# MSMEG_3154, Membrane protein implicated in regulation of membrane protease activity, Mycolicibacterium smegmatis

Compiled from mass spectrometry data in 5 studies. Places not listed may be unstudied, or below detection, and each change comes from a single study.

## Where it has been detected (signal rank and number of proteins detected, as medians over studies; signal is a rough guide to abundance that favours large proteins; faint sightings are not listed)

cultured cells; no. 1500 of 3200 (4 studies, 1100 to 2000)

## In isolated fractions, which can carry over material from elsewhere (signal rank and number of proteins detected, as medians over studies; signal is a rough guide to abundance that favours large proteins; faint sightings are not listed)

cultured cells, ribosomes; no. 510 of 3100 (1 study)

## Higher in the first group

heat shock 45 °C for 3 h vs 37 °C, wild type, in Mycolicibacterium smegmatis MC2 155 cultures grown in 7H9 medium: 1.7× (n=3)